## Polar and acidic metabolites in blood plasma from healthy human adults (HILIC LC-MS, negative mode)

EDTA plasma from healthy adult volunteers, who served as controls in a study of Friedreich's ataxia, was extracted with methanol. A targeted panel of organic acids and other polar metabolites was measured by hydrophilic-interaction chromatography and Orbitrap mass spectrometry in negative ion mode. Frataxin, the protein lost in Friedreich's ataxia, helps build iron-sulfur clusters used by citric acid cycle enzymes, which is why organic acids were of interest.

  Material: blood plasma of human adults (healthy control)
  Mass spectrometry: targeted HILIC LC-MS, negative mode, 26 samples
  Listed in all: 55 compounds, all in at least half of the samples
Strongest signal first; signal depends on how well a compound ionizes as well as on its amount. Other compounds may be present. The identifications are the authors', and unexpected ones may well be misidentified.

  Uric acid
  Citric acid
  Tryptophan
  Cystine
  Indoxyl sulfate
  2-Hydroxybutyric acid
  trans-Aconitic acid
  Glycoursodeoxycholic acid
  Glutamic acid
  Lactic acid
  Quinic acid
  Pyruvic acid
  myo-Inositol or Fructose
  Glutamine
  3-Hydroxyisobutyric acid
  N-Acetylneuraminic acid
  Aspartic acid
  N-Acetylaspartic acid
  Malic acid
  Pregnenolone sulfate
  3-Hydroxybutyric acid
  2,3-Dihydroxybenzoic acid
  Gluconic acid
  Succinic acid
  DHA
  Citraconic acid
  Pantothenic acid
  Asparagine
  3,4-Dihydroxybenzoic acid
  3-Indolepropionic acid
  Ascorbic acid
  Dulcitol or Mannitol
  Azelaic acid
  Isocitric acid
  N-Acetylalanine
  4-Pyridoxic acid
  Glyceric acid
  5-Hydroxyindoleacetic acid
  3-Hydroxy-3-methylglutaric acid
  N-Acetylglycine
  Mandelic acid
  Pyroglutamic acid
  N-Acetylserine
  Fumaric acid
  N-Acetylmethionine
  Glucuronic acid
  2-Aminoadipic acid
  Kynurenine
  3-Guanidinopropionic acid
  Propionic acid
  2-Hydroxyglutaric acid
  2-Oxoglutaric acid
  N-Formylmethionine
  3-Methylglutaric acid
  3-Methoxytyrosine

Uric acid and citric acid give strong signals, and several other citric acid cycle intermediates, including aconitate, malate, succinate, fumarate and 2-oxoglutarate, are detected. Quinic acid, indolepropionic acid and dihydroxybenzoic acids come mainly from diet and gut microbes.